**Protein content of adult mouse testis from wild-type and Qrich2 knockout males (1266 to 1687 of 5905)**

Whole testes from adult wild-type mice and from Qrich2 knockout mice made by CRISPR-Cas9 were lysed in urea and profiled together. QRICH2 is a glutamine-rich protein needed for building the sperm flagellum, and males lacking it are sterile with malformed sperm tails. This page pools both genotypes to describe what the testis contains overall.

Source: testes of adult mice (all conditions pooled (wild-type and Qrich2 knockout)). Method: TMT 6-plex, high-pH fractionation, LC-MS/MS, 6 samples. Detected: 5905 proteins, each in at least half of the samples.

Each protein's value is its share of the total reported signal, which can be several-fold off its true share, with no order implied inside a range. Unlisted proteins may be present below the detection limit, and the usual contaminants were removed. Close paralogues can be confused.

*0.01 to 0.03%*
gene	protein_id	protein_name
Abcf1	Q6P542	ATP-binding cassette sub-family F member 1
Abcf2	Q99LE6	ATP-binding cassette sub-family F member 2
Acad8	Q9D7B6	Isobutyryl-CoA dehydrogenase, mitochondrial
Acox1	Q9R0H0	Peroxisomal acyl-coenzyme A oxidase 1
Actr10	Q9QZB7	Actin-related protein 10
Actr1a	P61164	Alpha-centractin
Acyp2	P56375	Acylphosphatase-2
Adss2	P46664	Adenylosuccinate synthetase isozyme 2
Afdn	Q9QZQ1	Afadin
Afg2a	Q3UMC0	ATPase family gene 2 protein homolog A
Agfg1	Q8K2K6	Arf-GAP domain and FG repeat-containing protein 1
Agpat3	Q9D517	1-acyl-sn-glycerol-3-phosphate acyltransferase gamma
Ahcyl2	Q68FL4	Putative adenosylhomocysteinase 3
Akr1e2	Q9DCT1	1,5-anhydro-D-fructose reductase
Alad	P10518	Delta-aminolevulinic acid dehydratase
Aldh3a2	P47740	Aldehyde dehydrogenase family 3 member A2
Ankfy1	Q810B6	Rabankyrin-5
Ankrd42	Q3V096	Ankyrin repeat domain-containing protein 42
Anxa11	P97384	Annexin A11
Anxa7	Q07076	Annexin A7
Ap1m1	P35585	AP-1 complex subunit mu-1
Ap2a2	P17427	AP-2 complex subunit alpha-2
Ap2m1	P84091	AP-2 complex subunit mu
Ap3b1	Q9Z1T1	AP-3 complex subunit beta-1
Aplp2	Q06335	Amyloid beta precursor like protein 2
Apoe	P08226	Apolipoprotein E
Arf1/Arf3/Arf2	P84078	ADP-ribosylation factor 1
Arhgef2	Q60875	Rho guanine nucleotide exchange factor 2
Arl3	Q9WUL7	ADP-ribosylation factor-like protein 3
Armc8	Q9DBR3	Armadillo repeat-containing protein 8
Arpc2	Q9CVB6	Actin-related protein 2/3 complex subunit 2
Arsa	P50428	Arylsulfatase A
Asl	Q91YI0	Argininosuccinate lyase
Atox1	O08997	Copper transport protein ATOX1
Atp1b1	P14094	Sodium/potassium-transporting ATPase subunit beta-1
Atp6v1f	Q9D1K2	V-type proton ATPase subunit F
Bag1	Q60739	BAG family molecular chaperone regulator 1
Bcas2	Q9D287	Pre-mRNA-splicing factor SPF27
Blvra	Q9CY64	Biliverdin reductase A
Boll	Q924M5	Protein boule-like
Brd3	Q8K2F0	Bromodomain-containing protein 3
Bspry	Q80YW5	B box and SPRY domain-containing protein
Bub3	Q9WVA3	Mitotic checkpoint protein BUB3
Capza2	P47754	F-actin-capping protein subunit alpha-2
Carmil1	Q6EDY6	F-actin-uncapping protein LRRC16A
Cavin1	O54724	Caveolae-associated protein 1
Cc2d1b	Q8BRN9	Coiled-coil and C2 domain-containing protein 1B
Ccdc89	Q9DA73	Coiled-coil domain-containing protein 89
Ccs	Q9WU84	Copper chaperone for superoxide dismutase
Cdc42	P60766	Cell division control protein 42 homolog
Cdk16	Q04735	Cyclin-dependent kinase 16
Cdkn2aip	Q8BI72	CDKN2A-interacting protein
Cfap20	Q8BTU1	Cilia- and flagella-associated protein 20
Cfap300	Q8CC70	Cilia- and flagella-associated protein 300
Cfb	P04186	Complement factor B
Cfl2	P45591	Cofilin-2
Chchd10	Q8BW15	CHCH domain-containing protein
Chchd3	Q9CRB9	MICOS complex subunit Mic19
Cisd1	Q91WS0	CDGSH iron-sulfur domain-containing protein 1
Clic1	Q9Z1Q5	Chloride intracellular channel protein 1
Cluh	Q5SW19	Clustered mitochondria protein homolog
Cmpk1	Q9DBP5	UMP-CMP kinase
Cmtr1	Q9DBC3	Cap-specific mRNA (nucleoside-2'-O-)-methyltransferase 1
Cnbp	P53996	CCHC-type zinc finger nucleic acid binding protein
Cog1	Q9Z160	Conserved oligomeric Golgi complex subunit 1
Cog2	Q921L5	Conserved oligomeric Golgi complex subunit 2
Cog5	Q8C0L8	Conserved oligomeric Golgi complex subunit 5
COX2	Q7JD03	Cytochrome c oxidase subunit 2
Cox7c	P17665	Cytochrome c oxidase subunit 7C, mitochondrial
Cp	Q61147	Ceruloplasmin
Cpsf1	Q9EPU4	Cleavage and polyadenylation specificity factor subunit 1
Cpsf6	Q6NVF9	Cleavage and polyadenylation specificity factor subunit 6
Cpsf7	Q8BTV2	Cleavage and polyadenylation specificity factor subunit 7
Cpt1a	P97742	Carnitine O-palmitoyltransferase 1, liver isoform
Cpt1b	Q924X2	Carnitine O-palmitoyltransferase 1, muscle isoform
Cracd	Q5PR69	Capping protein-inhibiting regulator of actin dynamics
Csnk2b	P67871	Casein kinase II subunit beta
Cstf2	Q8BIQ5	Cleavage stimulation factor subunit 2
Cstf3	Q99LI7	Cleavage stimulation factor subunit 3
Ctbp2	P56546	C-terminal-binding protein 2
Ctnnb1	Q02248	Catenin beta-1
Ctnnd1	P30999	Catenin delta-1
Cul2	Q9D4H8	Cullin-2
Cyb5r1	Q9DB73	NADH-cytochrome b5 reductase 1
Cyc1	Q9D0M3	Cytochrome c1, heme protein, mitochondrial
Czib	Q8BHG2	CXXC motif containing zinc binding protein
Dbt	P53395	Lipoamide acyltransferase component of branched-chain alpha-keto acid dehydrogenase complex, mitochondrial
Dcaf8	Q8N7N5	DDB1- and CUL4-associated factor 8
Dctn4	Q8CBY8	Dynactin subunit 4
Dcun1d1	Q9QZ73	DCN1-like protein 1
Ddx20	Q9JJY4	Probable ATP-dependent RNA helicase DDX20
Ddx39a	Q8VDW0	ATP-dependent RNA helicase DDX39A
Ddx6	P54823	Probable ATP-dependent RNA helicase DDX6
Dhfr	P00375	Dihydrofolate reductase
Dhrs1	Q99L04	Dehydrogenase/reductase SDR family member 1
Dhrs4	Q99LB2	Dehydrogenase/reductase SDR family member 4
Dnaaf2	Q8BPI1	Protein kintoun
Dnaaf5	B9EJR8	Dynein axonemal assembly factor 5
Dnaaf9	Q7TT23	Dynein axonemal assembly factor 9
Dnajc11	Q5U458	DnaJ homolog subfamily C member 11
Dnajc8	Q6NZB0	DnaJ homolog subfamily C member 8
Dnm3	Q8BZ98	Dynamin-3
Dpysl4	O35098	Dihydropyrimidinase-related protein 4
Eci1	P42125	Enoyl-CoA delta isomerase 1, mitochondrial
Eci2	Q9WUR2	Enoyl-CoA delta isomerase 2
Eefsec	Q9JHW4	Selenocysteine-specific elongation factor
Efhc1	Q9D9T8	EF-hand domain-containing protein 1
Ehd2	Q8BH64	EH domain-containing protein 2
Eif1ax	Q8BMJ3	Eukaryotic translation initiation factor 1A, X-chromosomal
Eif2b3	A4FUS0	Translation initiation factor eIF2B subunit gamma
Eif3d	O70194	Eukaryotic translation initiation factor 3 subunit D
Eif3m	Q99JX4	Eukaryotic translation initiation factor 3 subunit M
Eloc	P83940	Elongin-C
Enah	Q03173	Protein enabled homolog
Ercc2	O08811	General transcription and DNA repair factor IIH helicase subunit XPD
Ergic3	Q9CQE7	Endoplasmic reticulum-Golgi intermediate compartment protein 3
Exoc4	O35382	Exocyst complex component 4
Exoc5	Q3TPX4	Exocyst complex component 5
Exoc7	O35250	Exocyst complex component 7
Exoc8	Q6PGF7	Exocyst complex component 8
Ezr	P26040	Ezrin
F13a1	Q8BH61	Coagulation factor XIII A chain
Fabp5	Q05816	Fatty acid-binding protein 5
Faf2	Q3TDN2	FAS-associated factor 2
Fam114a2	Q8VE88	Protein FAM114A2
Fam98c	E9PYD1	Family with sequence similarity 98, member C
Fech	P22315	Ferrochelatase, mitochondrial
Fkbp5	Q64378	Peptidyl-prolyl cis-trans isomerase FKBP5
G3bp1	P97855	Ras GTPase-activating protein-binding protein 1
Gak	Q99KY4	Cyclin-G-associated kinase
Galk1	Q9R0N0	Galactokinase
Gapvd1	Q6PAR5	GTPase-activating protein and VPS9 domain-containing protein 1
Gatd3	Q9D172	Glutamine amidotransferase-like class 1 domain-containing protein 3, mitochondrial
Gdpd1	Q9CRY7	Lysophospholipase D GDPD1
Gfus	P23591	GDP-L-fucose synthase
Gigyf2	Q6Y7W8	GRB10-interacting GYF protein 2
Gna13	P27601	Guanine nucleotide-binding protein subunit alpha-13
Gnpda2	Q9CRC9	Glucosamine-6-phosphate deaminase 2
Golga1	Q9CW79	Golgin subfamily A member 1
Gopc	Q8BH60	Golgi-associated PDZ and coiled-coil motif-containing protein
Gorasp2	Q99JX3	Golgi reassembly-stacking protein 2
Got1	P05201	Aspartate aminotransferase, cytoplasmic
Grhpr	Q91Z53	Glyoxylate reductase/hydroxypyruvate reductase
Gsto2	Q8K2Q2	Glutathione S-transferase omega-2
Gstp1/Gstp2	P19157	Glutathione S-transferase P 1
Gtf2e2	Q9D902	General transcription factor IIE subunit 2
Gtf2i	Q9ESZ8	General transcription factor II-I
Gtsf1	Q9DAN6	Gametocyte-specific factor 1
H2bc1	P70696	Histone H2B type 1-A
Hacd3	Q8K2C9	Very-long-chain (3R)-3-hydroxyacyl-CoA dehydratase 3
Hcfc1	Q61191	Host cell factor 1
Hdgf	P51859	Hepatoma-derived growth factor
Hdhd2	Q3UGR5	Haloacid dehalogenase-like hydrolase domain-containing protein 2
Hdhd5	Q91WM2	Haloacid dehalogenase-like hydrolase domain-containing 5
Hibch	Q8QZS1	3-hydroxyisobutyryl-CoA hydrolase, mitochondrial
Hmbs	P22907	Porphobilinogen deaminase
Hmga1	P17095	High mobility group protein HMG-I/HMG-Y
Hmgb3	O54879	High mobility group protein B3
Hmgn2	P09602	Non-histone chromosomal protein HMG-17
Hprt1	P00493	Hypoxanthine-guanine phosphoribosyltransferase
Hsd17b12	O70503	Very-long-chain 3-oxoacyl-CoA reductase
Hsd17b3	P70385	17-beta-hydroxysteroid dehydrogenase type 3
Hsd3b1	P24815	3 beta-hydroxysteroid dehydrogenase/Delta 5-->4-isomerase type 1
Hspa12a	Q8K0U4	Heat shock 70 kDa protein 12A
Hspa14	Q99M31	Heat shock 70 kDa protein 14
Hsph1	Q61699	Heat shock protein 105 kDa
Hydin	Q80W93	Hydrocephalus-inducing protein
Ift70a2	A2AKQ8	Intraflagellar transport protein 70A2
Igf2r	Q07113	Cation-independent mannose-6-phosphate receptor
Igh	Q58E56	Igh protein
Ighg1	P01868	Ig gamma-1 chain C region secreted form
Ighg2b	P01867	Immunoglobulin heavy constant gamma 2B
Ik	Q9Z1M8	Protein Red
Impdh2	P24547	Inosine-5'-monophosphate dehydrogenase 2
Inpp5b	Q8K337	Type II inositol 1,4,5-trisphosphate 5-phosphatase
Ipo9	Q91YE6	Importin-9
Iscu	Q9D7P6	Iron-sulfur cluster assembly enzyme ISCU
Ist1	Q9CX00	IST1 homolog
Itgb1	P09055	Integrin beta-1
Itpa	Q9D892	Inosine triphosphate pyrophosphatase
Katnb1	Q8BG40	Katanin p80 WD40 repeat-containing subunit B1
Kdm3a	Q6PCM1	Lysine-specific demethylase 3A
Khdrbs3	Q9R226	KH domain-containing, RNA-binding, signal transduction-associated protein 3
Kif11	Q6P9P6	Kinesin-like protein KIF11
Kif13b	E9Q4K7	Kinesin family member 13B
Kif27	Q7M6Z4	Kinesin-like protein KIF27
Klhl10	Q9D5V2	Kelch-like protein 10
Kpna6	O35345	Importin subunit alpha-7
Kyat1	Q8BTY1	Kynurenine--oxoglutarate transaminase 1
L2hgdh	Q91YP0	L-2-hydroxyglutarate dehydrogenase, mitochondrial
Lcp1	Q61233	Plastin-2
Lipe	P54310	Hormone-sensitive lipase
Lmnb2	P21619	Lamin-B2
Lnpep	Q8C129	Leucyl-cystinyl aminopeptidase
Lrrc40	Q9CRC8	Leucine-rich repeat-containing protein 40
M6pr	P24668	Cation-dependent mannose-6-phosphate receptor
Mael	Q8BVN9	Protein maelstrom homolog
Magohb/Magoh	Q9CQL1	Protein mago nashi homolog 2
Man2b2	O54782	Epididymis-specific alpha-mannosidase
Map1s	Q8C052	Microtubule-associated protein 1S
Map2k2	Q63932	Dual specificity mitogen-activated protein kinase kinase 2
Mapk1	P63085	Mitogen-activated protein kinase 1
Mcm7	Q61881	DNA replication licensing factor MCM7
Me2	Q99KE1	NAD-dependent malic enzyme, mitochondrial
Metap2	O08663	Methionine aminopeptidase 2
Mex3d	Q3UE17	RNA-binding protein MEX3D
Mlf1	Q9QWV4	Myeloid leukemia factor 1
Mllt10	O54826	Protein AF-10
Mmut	P16332	Methylmalonyl-CoA mutase, mitochondrial
Mov10l1	Q99MV5	RNA helicase Mov10l1
Mroh1	E0CZ22	Maestro heat-like repeat-containing protein family member 1
Mta2	Q9R190	Metastasis-associated protein MTA2
Mtch2	Q791V5	Mitochondrial carrier homolog 2
Mthfd1l	Q3V3R1	Monofunctional C1-tetrahydrofolate synthase, mitochondrial
Mtx2	O88441	Metaxin-2
Mybbp1a	Q7TPV4	Myb-binding protein 1A
Mydgf	Q9CPT4	Myeloid-derived growth factor
Myl12a	Q6ZWQ9	Myosin, light chain 12A, regulatory, non-sarcomeric
Myl6b	Q8CI43	Myosin light chain 6B
Naa35	Q6PHQ8	N-alpha-acetyltransferase 35, NatC auxiliary subunit
Nans	Q99J77	N-acetylneuraminate-9-phosphate synthase
Napg	Q9CWZ7	Gamma-soluble NSF attachment protein
Nars1	Q8BP47	Asparagine--tRNA ligase, cytoplasmic
Naxe	Q8K4Z3	NAD(P)H-hydrate epimerase
Nbas	E9Q411	Neuroblastoma amplified sequence
Nckap1	P28660	Nck-associated protein 1
Ncln	Q8VCM8	BOS complex subunit NCLN
Ndufa2	Q9CQ75	NADH dehydrogenase [ubiquinone] 1 alpha subcomplex subunit 2
Ndufa8	Q9DCJ5	NADH dehydrogenase [ubiquinone] 1 alpha subcomplex subunit 8
Ndufb5	Q9CQH3	NADH dehydrogenase [ubiquinone] 1 beta subcomplex subunit 5, mitochondrial
Ndufs2	Q91WD5	NADH dehydrogenase [ubiquinone] iron-sulfur protein 2, mitochondrial
Ndufs8	Q8K3J1	NADH dehydrogenase [ubiquinone] iron-sulfur protein 8, mitochondrial
Ndufv2	Q9D6J6	NADH dehydrogenase [ubiquinone] flavoprotein 2, mitochondrial
Nectin2	P32507	Nectin-2
Nedd8	P29595	Ubiquitin-like protein NEDD8
Nfs1	Q9Z1J3	Cysteine desulfurase
Ngly1	Q9JI78	Peptide-N(4)-(N-acetyl-beta-glucosaminyl)asparagine amidase
Nln	Q91YP2	Neurolysin, mitochondrial
Nme7	Q9QXL8	Nucleoside diphosphate kinase homolog 7
Nop56	Q9D6Z1	Nucleolar protein 56
Nt5c1b	Q91YE9	Cytosolic 5'-nucleotidase 1B
Nt5c2	Q3V1L4	Cytosolic purine 5'-nucleotidase
Nudt18	Q3U2V3	8-oxo-dGDP phosphatase NUDT18
Nup153	E9Q3G8	Nuclear pore complex protein Nup153
Nup210l	Q9D2F7	Nuclear pore membrane glycoprotein 210-like
Ogfr	Q99PG2	Opioid growth factor receptor
Oxr1	Q4KMM3	Oxidation resistance protein 1
Paip1	Q8VE62	Polyadenylate-binding protein-interacting protein 1
Parg	O88622	Poly(ADP-ribose) glycohydrolase
Pcbp3	P57722	Poly(rC)-binding protein 3
Pdap1	Q3UHX2	28 kDa heat- and acid-stable phosphoprotein
Pdcl2	Q78Y63	Phosducin-like protein 2
Pde1c	Q64338	Dual specificity calcium/calmodulin-dependent 3',5'-cyclic nucleotide phosphodiesterase 1C
Pdha1	P35486	Pyruvate dehydrogenase E1 component subunit alpha, somatic form, mitochondrial
Pfkl	P12382	ATP-dependent 6-phosphofructokinase, liver type
Phospho2	Q9D9M5	Pyridoxal phosphate phosphatase PHOSPHO2
Picalm	Q7M6Y3	Phosphatidylinositol-binding clathrin assembly protein
Plbd2	Q3TCN2	Putative phospholipase B-like 2
Plekha5	E9Q6H8	Pleckstrin homology domain containing, family A member 5
Plin3	Q9DBG5	Perilipin-3
Plpbp	Q9Z2Y8	Pyridoxal phosphate homeostasis protein
Plrg1	Q922V4	Pleiotropic regulator 1
Pnp	P23492	Purine nucleoside phosphorylase
Pnpt1	Q8K1R3	Polyribonucleotide nucleotidyltransferase 1, mitochondrial
Polb	Q8K409	DNA polymerase beta
Pold1	P52431	DNA polymerase delta catalytic subunit
Polr2e	Q80UW8	DNA-directed RNA polymerases I, II, and III subunit RPABC1
Ppih	Q9D868	Peptidyl-prolyl cis-trans isomerase H
Ppm1b	Q5BKS2	Protein phosphatase 1B
Ppp2r1b	Q7TNP2	Serine/threonine-protein phosphatase 2A 65 kDa regulatory subunit A beta isoform
Ppp2r2a	Q6P1F6	Serine/threonine-protein phosphatase 2A 55 kDa regulatory subunit B alpha isoform
Ppp2r5c	Q60996	Serine/threonine-protein phosphatase 2A 56 kDa regulatory subunit gamma isoform
Ppp4r1	Q8K2V1	Serine/threonine-protein phosphatase 4 regulatory subunit 1
Ppp6r1	Q7TSI3	Serine/threonine-protein phosphatase 6 regulatory subunit 1
Ppp6r3	Q922D4	Serine/threonine-protein phosphatase 6 regulatory subunit 3
Prmt7	Q922X9	Protein arginine N-methyltransferase 7
Prpf3	Q922U1	U4/U6 small nuclear ribonucleoprotein Prp3
Prpf40a	Q9R1C7	Pre-mRNA-processing factor 40 homolog A
Prpsap2	Q8R574	Phosphoribosyl pyrophosphate synthase-associated protein 2
Prss50	Q8BLH5	Probable threonine protease PRSS50
Prune1	Q8BIW1	Exopolyphosphatase PRUNE1
Psat1	Q99K85	Phosphoserine aminotransferase
Psmb2	Q9R1P3	Proteasome subunit beta type-2
Psmb7	P70195	Proteasome subunit beta type-7
Psmd5	Q8BJY1	26S proteasome non-ATPase regulatory subunit 5
Psme3	P61290	Proteasome activator complex subunit 3
Ptgr2	Q8VDQ1	Prostaglandin reductase 2
Ptpdc1	Q6NZK8	Protein tyrosine phosphatase domain-containing protein 1
Ptpn23	Q6PB44	Tyrosine-protein phosphatase non-receptor type 23
Pura	P42669	Transcriptional activator protein Pur-alpha
Q91V76	Q91V76	Ester hydrolase C11orf54 homolog
Rab14	Q91V41	Ras-related protein Rab-14
Rab1b	Q9D1G1	Ras-related protein Rab-1B
Rab3gap2	Q8BMG7	Rab3 GTPase-activating protein non-catalytic subunit
Rab5c	P35278	Ras-related protein Rab-5C
Rab7a	P51150	Ras-related protein Rab-7a
Rabep1	O35551	Rab GTPase-binding effector protein 1
Rad23a	P54726	UV excision repair protein RAD23 homolog A
Rae1	Q8C570	mRNA export factor
Rbm12	Q8R4X3	RNA-binding protein 12
Rbm22	Q8BHS3	Pre-mRNA-splicing factor RBM22
Rbm25	B2RY56	RNA-binding protein 25
Rbm26	Q6NZN0	RNA-binding protein 26
Rbm27	Q5SFM8	RNA-binding protein 27
Rexo2	Q9D8S4	Oligoribonuclease, mitochondrial
Rmdn2	Q8BSE0	Regulator of microtubule dynamics protein 2
Rock2	P70336	Rho-associated protein kinase 2
Rpl10	Q6ZWV3	Large ribosomal subunit protein uL16
Rpl21	O09167	Large ribosomal subunit protein eL21
Rpl23	P62830	Large ribosomal subunit protein uL14
Rpl26	P61255	Large ribosomal subunit protein uL24
Rpl27	P61358	Large ribosomal subunit protein eL27
Rpl31	P62900	Large ribosomal subunit protein eL31
Rpl9	P51410	Large ribosomal subunit protein uL6
Rps13	P62301	Small ribosomal subunit protein uS15
Rps20	P60867	Small ribosomal subunit protein uS10
Rps24	P62849	Small ribosomal subunit protein eS24
Rps25	P62852	Small ribosomal subunit protein eS25
Rps28	P62858	Small ribosomal subunit protein eS28
Rps6	P62754	Small ribosomal subunit protein eS6
Rps6ka3	P18654	Ribosomal protein S6 kinase alpha-3
Rpsa	P14206	Small ribosomal subunit protein uS2
Rrm1	P07742	Ribonucleoside-diphosphate reductase large subunit
Rsph3b/Rsph3a	Q9DA80	Radial spoke head protein 3 homolog B
Rtn4	Q99P72	Reticulon-4
Samhd1	Q60710	Deoxynucleoside triphosphate triphosphohydrolase SAMHD1
Sart3	Q9JLI8	Spliceosome associated factor 3, U4/U6 recycling protein
Scara5	Q8K299	Scavenger receptor class A member 5
Sdf2l1	Q9ESP1	Stromal cell-derived factor 2-like protein 1
Sdf4	Q61112	45 kDa calcium-binding protein
Sec24c	G3X972	SEC24 homolog C, COPII coat complex component
Sec61a1/Sec61a2	P61620	Protein transport protein Sec61 subunit alpha isoform 1
Sephs2	P97364	Selenide, water dikinase 2
Sepsecs	Q6P6M7	O-phosphoseryl-tRNA(Sec) selenium transferase
Septin2	P42208	Septin-2
Sf1	Q64213	Splicing factor 1
Sf3a2	Q62203	Splicing factor 3A subunit 2
Sgta	Q8BJU0	Small glutamine-rich tetratricopeptide repeat-containing protein alpha
Sil1	Q9EPK6	Nucleotide exchange factor SIL1
Sirt2	Q8VDQ8	NAD-dependent protein deacetylase sirtuin-2
Slain2	Q8CI08	SLAIN motif-containing protein 2
Smc5	Q8CG46	Structural maintenance of chromosomes protein 5
Snrpa	Q62189	U1 small nuclear ribonucleoprotein A
Snrpa1	P57784	U2 small nuclear ribonucleoprotein A'
Snrpb2	Q9CQI7	U2 small nuclear ribonucleoprotein B''
Snw1	Q9CSN1	SNW domain-containing protein 1
Snx1	Q9WV80	Sorting nexin-1
Snx27	Q3UHD6	Sorting nexin-27
Spa17	Q62252	Sperm surface protein Sp17
Spag9	Q58A65	C-Jun-amino-terminal kinase-interacting protein 4
Spata31d1d	E9Q5W2	Spermatogenesis associated 31 subfamily D, member 1D
Srp72	F8VQC1	Signal recognition particle subunit SRP72
Srpk2	O54781	SRSF protein kinase 2
Srrm1	Q52KI8	Serine/arginine repetitive matrix protein 1
Srsf4	Q8VE97	Serine/arginine-rich splicing factor 4
Srsf5	O35326	Serine/arginine-rich splicing factor 5
Srsf9	Q9D0B0	Serine/arginine-rich splicing factor 9
Ssh2	Q5SW75	Protein phosphatase Slingshot homolog 2
Stam2	O88811	Signal transducing adapter molecule 2
Stub1	Q9WUD1	E3 ubiquitin-protein ligase CHIP
Stx7	O70439	Syntaxin-7
Sumo2	P61957	Small ubiquitin-related modifier 2
Tbc1d15	Q9CXF4	TBC1 domain family member 15
Tbc1d21	Q9D9D3	TBC1 domain family member 21
Tbcc	Q8VCN9	Tubulin-specific chaperone C
Tbcd	Q8BYA0	Tubulin-specific chaperone D
Tcea1	P10711	Transcription elongation factor A protein 1
Tecr	Q9CY27	Very-long-chain enoyl-CoA reductase
Tekt1	Q9DAJ2	Tektin-1
Tex14	Q7M6U3	Inactive serine/threonine-protein kinase TEX14
Tex21	Q9R0U9	Testis expressed gene 21
Tex30	Q3TUU5	Testis-expressed protein 30
Tfam	P40630	Transcription factor A, mitochondrial
Tfg	Q9D828	PB1 domain-containing protein
Thnsl1	Q8BH55	Threonine synthase-like 1
Timm44	O35857	Mitochondrial import inner membrane translocase subunit TIM44
Tjp2	Q9Z0U1	Tight junction protein 2
Tm9sf3	Q9ET30	Transmembrane 9 superfamily member 3
Tmed7	D3YZZ5	Transmembrane emp24 domain-containing protein 7
Tmpo	Q61029	Lamina-associated polypeptide 2, isoforms beta/delta/epsilon/gamma
Tnpo3	Q6P2B1	Transportin-3
Tom1	O88746	Target of Myb1 membrane trafficking protein
Tor1aip1	Q921T2	Torsin-1A-interacting protein 1
Traf3ip1	Q149C2	TRAF3-interacting protein 1
Trappc8	Q8BJI6	TPPC8 first Ig-like domain-containing protein
Tsc22d1	P62500	TSC22 domain family protein 1
Tssk2	O54863	Testis-specific serine/threonine-protein kinase 2
Ttc21a	Q8C0S4	Tetratricopeptide repeat protein 21A
Tuba8	Q9JJZ2	Tubulin alpha-8 chain
Twf1	Q91YR1	Twinfilin-1
Txn	P10639	Thioredoxin
Txndc5	Q91W90	Thioredoxin domain-containing protein 5
Txnrd1	Q9JMH6	Thioredoxin reductase 1, cytoplasmic
U2af1/U2af1l4	Q9D883	Splicing factor U2AF 35 kDa subunit
Ube2i	P63280	SUMO-conjugating enzyme UBC9
Ube2k	P61087	Ubiquitin-conjugating enzyme E2 K
Ubr2	Q6WKZ8	E3 ubiquitin-protein ligase UBR2
Ubr7	Q8BU04	Putative E3 ubiquitin-protein ligase UBR7
Ubxn6	Q99PL6	UBX domain-containing protein 6
Umps	P13439	Uridine 5'-monophosphate synthase
Use1	Q9CQ56	Vesicle transport protein USE1
Usp19	Q3UJD6	Ubiquitin carboxyl-terminal hydrolase 19
Usp24	B1AY13	Ubiquitin carboxyl-terminal hydrolase 24
Vbp1	P61759	Prefoldin subunit 3
Vps13c	Q8BX70	Intermembrane lipid transfer protein VPS13C
Vps29	Q9QZ88	Vacuolar protein sorting-associated protein 29
Vwa8	Q8CC88	von Willebrand factor A domain-containing protein 8
Wbp11	Q923D5	WW domain-binding protein 11
Wdr12	Q9JJA4	Ribosome biogenesis protein WDR12
Xpo5	Q924C1	Exportin-5
Xrcc1	Q60596	DNA repair protein XRCC1
Xrcc4	Q924T3	DNA repair protein XRCC4
Xrcc6	P23475	X-ray repair cross-complementing protein 6
Xrn2	Q9DBR1	5'-3' exoribonuclease 2
Ythdc1	E9Q5K9	YTH domain-containing protein 1
Yy1	Q00899	Transcriptional repressor protein YY1
Zan	O88799	Zonadhesin
Zc3h14	Q8BJ05	Zinc finger CCCH domain-containing protein 14
Zc3h18	Q0P678	Zinc finger CCCH domain-containing protein 18
Zfr	O88532	Zinc finger RNA-binding protein
Zmynd10	Q99ML0	Zinc finger MYND domain-containing protein 10
Zpr1	Q62384	Zinc finger protein ZPR1